**Thioredoxin (ZMO1097) in Zymomonas mobilis**

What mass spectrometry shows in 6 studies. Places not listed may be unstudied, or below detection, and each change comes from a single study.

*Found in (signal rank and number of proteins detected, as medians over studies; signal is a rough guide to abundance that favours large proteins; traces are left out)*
- cultured cells | rank 490 of 1500 (6 studies, 280 to 710)

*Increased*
- Zymomonas mobilis ZM4 cultures in minimal glucose medium | oxygen exposure for 30 min vs anaerobic time zero | 1.6x (n=3)
- Zymomonas mobilis ZM4 cultures in minimal glucose medium | oxygen exposure for 60 min vs anaerobic time zero | 1.9x (n=3)
- Zymomonas mobilis ZM4 cultures in minimal glucose medium | oxygen exposure for 120 min vs anaerobic time zero | 2x (n=3)
- extracellular fraction (culture supernatant) of Zymomonas mobilis ZM4 expressing Caulobacter crescentus glycosyl hydrolase GH3 | cellobiose-adapted growth vs glucose growth | 1.6x (n=3)
- Zymomonas mobilis ZM4 cells grown in rich medium with glucose | aerobic vs anaerobic growth, rich medium, growth phase | 1.6x (n=3)
- Zymomonas mobilis ZM4 cells grown in rich medium with glucose | aerobic vs anaerobic growth, rich medium, stationary phase | 2x (n=3)
- Zymomonas mobilis ZM4 cultures grown anaerobically | 25% hydrolysate vs minimal medium | 1.8x (n=3)
- Zymomonas mobilis ZM4 cultures grown anaerobically | 50% hydrolysate vs minimal medium | 1.8x (n=3)
- Zymomonas mobilis ZM4 cultures grown anaerobically | 100% hydrolysate vs minimal medium | 2.1x (n=3)
- Zymomonas mobilis ZM4 cultures grown anaerobically | 0.15 M isobutanol vs untreated minimal medium | 1.6x (n=4)